**Rattus norvegicus Cadherin-related neuronal receptor 13 (Pcdha4)**

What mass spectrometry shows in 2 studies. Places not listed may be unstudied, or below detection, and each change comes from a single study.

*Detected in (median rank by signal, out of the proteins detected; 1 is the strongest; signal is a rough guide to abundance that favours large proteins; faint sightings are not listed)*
* neurointermediate lobe of pituitary	no. 3200 of 7800 (1 study)
* cultured neuronal cells	no. 3900 of 6300 (1 study)

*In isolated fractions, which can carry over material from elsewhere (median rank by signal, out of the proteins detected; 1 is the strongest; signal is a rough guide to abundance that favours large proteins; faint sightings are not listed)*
* cultured neuronal cells, culture medium	no. 860 of 2900 (1 study)